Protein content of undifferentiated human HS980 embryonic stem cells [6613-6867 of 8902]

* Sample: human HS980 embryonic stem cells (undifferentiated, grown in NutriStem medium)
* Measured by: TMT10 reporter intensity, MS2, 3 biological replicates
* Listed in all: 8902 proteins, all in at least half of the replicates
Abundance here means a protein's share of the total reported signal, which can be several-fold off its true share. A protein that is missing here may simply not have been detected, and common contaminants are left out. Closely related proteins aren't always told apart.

* COPZ2 [Q9P299] — 14 ppm
* KDM4A [O75164] — 14 ppm
* MSRB2 [Q9Y3D2] — 14 ppm
* UVRAG [Q9P2Y5] — 13 ppm
* RPS6KA6 [Q9UK32] — 13 ppm
* TARS3 [A2RTX5] — 13 ppm
* MEST [Q5EB52] — 13 ppm
* AK6 [Q9Y3D8] — 13 ppm
* FAT4 [Q6V0I7] — 13 ppm
* RDH13 [Q8NBN7] — 13 ppm
* RECQL4 [O94761] — 13 ppm
* DDX60 [Q8IY21] — 13 ppm
* TRO [Q12816] — 13 ppm
* TNFRSF8 [P28908] — 13 ppm
* RAB15 [P59190] — 13 ppm
* FBXO9 [Q9UK97] — 13 ppm
* NEK1 [Q96PY6] — 13 ppm
* ANKRD18A/ANKRD18B [Q8IVF6] — 13 ppm
* TMEM63B [Q5T3F8] — 13 ppm
* PLEKHA6 [Q9Y2H5] — 13 ppm
* CDC42EP2 [O14613] — 13 ppm
* DDHD2 [O94830] — 13 ppm
* CRTC2 [Q53ET0] — 13 ppm
* CELSR2 [Q9HCU4] — 13 ppm
* OTUD3 [Q5T2D3] — 13 ppm
* TNFRSF12A [Q9NP84] — 13 ppm
* VHL [P40337] — 13 ppm
* TCEAL8 [Q8IYN2] — 13 ppm
* TBC1D22A [Q8WUA7] — 13 ppm
* NUDT3 [O95989] — 13 ppm
* INAVA [Q3KP66] — 13 ppm
* NACAD [O15069] — 13 ppm
* MITD1 [Q8WV92] — 13 ppm
* ECM1 [Q16610] — 13 ppm
* CENPS [Q8N2Z9] — 13 ppm
* PTDSS2 [Q9BVG9] — 13 ppm
* CNNM3 [Q8NE01] — 13 ppm
* PLEKHA8 [Q96JA3] — 13 ppm
* SLC9A6 [Q92581] — 13 ppm
* SERPINA3 [P01011] — 13 ppm
* PXDC1 [Q5TGL8] — 13 ppm
* GALNT10 [Q86SR1] — 13 ppm
* SLC25A33 [Q9BSK2] — 13 ppm
* HSPB7 [Q9UBY9] — 13 ppm
* TMEM87B [Q96K49] — 13 ppm
* ZNF646 [O15015] — 13 ppm
* RABEPK [Q7Z6M1] — 13 ppm
* CDT1 [Q9H211] — 13 ppm
* GRK6 [P43250] — 13 ppm
* PLXDC2 [Q6UX71] — 13 ppm
* AMZ2 [Q86W34] — 13 ppm
* TUBGCP5 [Q96RT8] — 13 ppm
* CHCHD2/CHCHD2P9 [Q9Y6H1] — 13 ppm
* MAP9 [Q49MG5] — 13 ppm
* SHPRH [Q149N8] — 13 ppm
* PTTG1IP [P53801] — 13 ppm
* MLF2 [Q15773] — 13 ppm
* NDRG4 [Q9ULP0] — 13 ppm
* TRAM2 [Q15035] — 13 ppm
* TPM1 [H0YNC7] — 13 ppm
* LRR1 [Q96L50] — 13 ppm
* TRIM14 [Q14142] — 13 ppm
* ZNF552 [Q9H707] — 13 ppm
* MYCN [P04198] — 13 ppm
* THEMIS2 [Q5TEJ8] — 13 ppm
* PCIF1 [Q9H4Z3] — 13 ppm
* TAF11 [Q15544] — 13 ppm
* SENP2 [Q9HC62] — 13 ppm
* PHF12 [Q96QT6] — 13 ppm
* BTD [P43251] — 13 ppm
* DCAF12L1 [Q5VU92] — 13 ppm
* BBC3 [Q9BXH1] — 13 ppm
* AFTPH [Q6ULP2] — 13 ppm
* ZFP91 [Q96JP5] — 13 ppm
* MGAT4B [Q9UQ53] — 13 ppm
* SDHAF3 [Q9NRP4] — 13 ppm
* WDR35 [Q9P2L0] — 13 ppm
* ALG11 [Q2TAA5] — 13 ppm
* CCDC174 [Q6PII3] — 13 ppm
* POLR2K [P53803] — 13 ppm
* HSPB6 [O14558] — 13 ppm
* ASTN2 [O75129] — 13 ppm
* TSPAN14 [Q8NG11] — 13 ppm
* ENPP4 [Q9Y6X5] — 13 ppm
* OIP5 [O43482] — 13 ppm
* IGFBP4 [P22692] — 13 ppm
* RNASEH2C [Q8TDP1] — 13 ppm
* CACNG6 [Q9BXT2] — 13 ppm
* ARB2A [Q8WUF8] — 13 ppm
* CCDC152 [Q4G0S7] — 13 ppm
* RFX5 [P48382] — 13 ppm
* CMC2 [Q9NRP2] — 13 ppm
* EFEMP1 [Q12805] — 13 ppm
* ISCA1 [Q9BUE6] — 13 ppm
* KCNMA1 [A0A1W2PQK5] — 13 ppm
* SRXN1 [Q9BYN0] — 13 ppm
* LRP8 [Q14114] — 13 ppm
* ENTPD4 [Q9Y227] — 13 ppm
* NCOA6 [Q14686] — 13 ppm
* FPGT [O14772] — 13 ppm
* MBTPS2 [O43462] — 13 ppm
* CHSY1 [Q86X52] — 13 ppm
* NDFIP1 [Q9BT67] — 13 ppm
* PRXL2B [Q8TBF2] — 13 ppm
* ELF1 [P32519] — 13 ppm
* TMEM9B [Q9NQ34] — 13 ppm
* PIGW [Q7Z7B1] — 13 ppm
* STIL [Q15468] — 13 ppm
* MRPL34 [Q9BQ48] — 13 ppm
* TRDMT1 [O14717] — 13 ppm
* TM7SF3 [Q9NS93] — 13 ppm
* GALNT5 [Q7Z7M9] — 13 ppm
* SPCS1 [Q9Y6A9] — 13 ppm
* PRUNE2 [Q8WUY3] — 13 ppm
* PI4K2B [Q8TCG2] — 13 ppm
* PVR [P15151] — 13 ppm
* SYNGR1 [O43759] — 13 ppm
* LIAS [O43766] — 13 ppm
* GAS6 [Q14393] — 13 ppm
* GABRA3 [P34903] — 13 ppm
* PTPRA [P18433] — 13 ppm
* NTM [Q9P121] — 13 ppm
* PGLYRP2 [Q96PD5] — 13 ppm
* TNFRSF10B [O14763] — 13 ppm
* GSTM1 [P09488] — 13 ppm
* ARHGAP28 [Q9P2N2] — 13 ppm
* ICA1L [Q8NDH6] — 13 ppm
* PPP2R2D [Q66LE6] — 13 ppm
* SLC31A1 [O15431] — 13 ppm
* BTBD2 [Q9BX70] — 13 ppm
* ERI3 [O43414] — 13 ppm
* CCDC77 [Q9BR77] — 13 ppm
* PAXIP1 [Q6ZW49] — 13 ppm
* SCYL3 [Q8IZE3] — 12 ppm
* SESN1 [Q9Y6P5] — 12 ppm
* MEF2D [Q14814] — 12 ppm
* ATR [Q13535] — 12 ppm
* AKT3 [Q9Y243] — 12 ppm
* TM7SF2 [O76062] — 12 ppm
* ZNF668 [Q96K58] — 12 ppm
* RILPL1 [Q5EBL4] — 12 ppm
* SDK1 [Q7Z5N4] — 12 ppm
* CENPK [Q9BS16] — 12 ppm
* ITFG1 [Q8TB96] — 12 ppm
* ZNF768 [Q9H5H4] — 12 ppm
* ENDOD1 [O94919] — 12 ppm
* ERCC1 [P07992] — 12 ppm
* SUPT20H [Q8NEM7] — 12 ppm
* ACVR2B [Q13705] — 12 ppm
* SEMA3A [Q14563] — 12 ppm
* BCL11A [Q9H165] — 12 ppm
* KDF1 [Q8NAX2] — 12 ppm
* BRI3BP [Q8WY22] — 12 ppm
* HDAC8 [A0A3B3ISS7] — 12 ppm
* WDTC1 [Q8N5D0] — 12 ppm
* PXK [Q7Z7A4] — 12 ppm
* DNAJB9 [Q9UBS3] — 12 ppm
* EXO1 [Q9UQ84] — 12 ppm
* ARHGAP22 [Q7Z5H3] — 12 ppm
* STARD3NL [O95772] — 12 ppm
* MAPK1IP1L [Q8NDC0] — 12 ppm
* TADA1 [Q96BN2] — 12 ppm
* TEAD2 [Q15562] — 12 ppm
* ELN [P15502] — 12 ppm
* SMC1B [Q8NDV3] — 12 ppm
* RAPGEF2 [Q9Y4G8] — 12 ppm
* DYNC2I1 [Q8WVS4] — 12 ppm
* RNF141 [Q8WVD5] — 12 ppm
* NBEAL1 [Q6ZS30] — 12 ppm
* LMOD1 [P29536] — 12 ppm
* NBEA [Q8NFP9] — 12 ppm
* C9orf40 [Q8IXQ3] — 12 ppm
* ELAVL2/ELAVL4 [Q12926] — 12 ppm
* PNPLA8 [Q9NP80] — 12 ppm
* WDR13 [Q9H1Z4] — 12 ppm
* RELB [Q01201] — 12 ppm
* TUBA8 [Q9NY65] — 12 ppm
* CMTM6 [Q9NX76] — 12 ppm
* BCLAF3 [A2AJT9] — 12 ppm
* THTPA [Q9BU02] — 12 ppm
* FAM110A [Q9BQ89] — 12 ppm
* TMEM237 [Q96Q45] — 12 ppm
* CDKN1A [P38936] — 12 ppm
* SAT2 [Q96F10] — 12 ppm
* USP44 [Q9H0E7] — 12 ppm
* ERBB3 [P21860] — 12 ppm
* TNS2 [Q63HR2] — 12 ppm
* ARL6 [Q9H0F7] — 12 ppm
* FBXO11 [Q86XK2] — 12 ppm
* BOLA1 [Q9Y3E2] — 12 ppm
* ATPAF2 [Q8N5M1] — 12 ppm
* CAMK1 [Q14012] — 12 ppm
* POC1A [Q8NBT0] — 12 ppm
* NFYB [P25208] — 12 ppm
* PHLDA2 [Q53GA4] — 12 ppm
* GRPR [P30550] — 12 ppm
* XPNPEP3 [Q9NQH7] — 12 ppm
* TWSG1 [Q9GZX9] — 12 ppm
* PLEK2 [Q9NYT0] — 12 ppm
* RXRA [P19793] — 12 ppm
* GAS7 [O60861] — 12 ppm
* PLEKHG4B [Q96PX9] — 12 ppm
* PNKD [Q8N490] — 12 ppm
* DCUN1D3 [Q8IWE4] — 12 ppm
* POLR3G [O15318] — 12 ppm
* MOCS2 [O96007] — 12 ppm
* AP4M1 [O00189] — 12 ppm
* RAB28 [P51157] — 12 ppm
* ANAPC16 [Q96DE5] — 12 ppm
* PPP1CC [P36873] — 12 ppm
* GXYLT1 [Q4G148] — 12 ppm
* PANK3 [Q9H999] — 12 ppm
* XYLT1 [Q86Y38] — 12 ppm
* PLEKHF1 [Q96S99] — 12 ppm
* CHFR [Q96EP1] — 12 ppm
* POMT1 [Q9Y6A1] — 12 ppm
* IFI30 [P13284] — 12 ppm
* USP38 [Q8NB14] — 12 ppm
* ATF7 [P17544] — 12 ppm
* YIF1A [O95070] — 12 ppm
* C5orf22 [Q49AR2] — 12 ppm
* TSHZ3 [Q63HK5] — 12 ppm
* RAP2A [P10114] — 12 ppm
* MIGA1 [Q8NAN2] — 12 ppm
* PACSIN1 [Q9BY11] — 12 ppm
* ZNF24 [P17028] — 12 ppm
* TPBG [Q13641] — 12 ppm
* PARP9 [Q8IXQ6] — 12 ppm
* CRELD1 [Q96HD1] — 12 ppm
* TSKU [Q8WUA8] — 12 ppm
* STARD13 [Q9Y3M8] — 12 ppm
* SAC3D1 [A6NKF1] — 12 ppm
* SIVA1 [O15304] — 12 ppm
* RNF7 [Q9UBF6] — 12 ppm
* GGT7 [Q9UJ14] — 12 ppm
* LIFR [P42702] — 12 ppm
* DNAL1 [Q4LDG9] — 12 ppm
* PSD3 [Q9NYI0] — 12 ppm
* TMEM132A [Q24JP5] — 12 ppm
* KIAA0586 [Q9BVV6] — 12 ppm
* LIN7A [O14910] — 12 ppm
* MMS22L [Q6ZRQ5] — 12 ppm
* GSDMA [Q96QA5] — 12 ppm
* ZNRF2 [Q8NHG8] — 12 ppm
* ARHGAP11A [Q6P4F7] — 12 ppm
* TMED1 [Q13445] — 12 ppm
* DNAH14 [Q0VDD8] — 12 ppm
* TMEM161B [Q8NDZ6] — 12 ppm
* SRF [P11831] — 12 ppm
* DVL1/DVL1P1 [O14640] — 12 ppm
* SNX29 [Q8TEQ0] — 12 ppm
* RAB27A [P51159] — 12 ppm
* PPP1R13B [Q96KQ4] — 12 ppm
* TCEAL3/TCEAL6 [Q969E4] — 12 ppm
* TXNDC15 [Q96J42] — 12 ppm